# Mus musculus Cibar2 (CBY1-interacting BAR domain-containing protein 2) [Q3V2J0]

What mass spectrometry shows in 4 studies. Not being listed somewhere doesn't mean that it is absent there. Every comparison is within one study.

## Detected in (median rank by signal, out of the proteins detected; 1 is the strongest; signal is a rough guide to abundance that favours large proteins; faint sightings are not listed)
* RAW264.7 cells (Mus musculus with Streptococcus suis) — rank 2000 of 2800 (1 study)
* alveolar type 2 cells — rank 2400 of 3700 (1 study)
* skeletal muscle — rank 2700 of 4600 (1 study)
* stomach — rank 5300 of 7700 (1 study)

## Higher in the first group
* brain of C57BL/6J mice | 4 weeks vs 1 week of age | 3.9× (n=9)
* spleen of C57BL/6J mice | 4 weeks vs 1 week of age | 2.2× (n=10)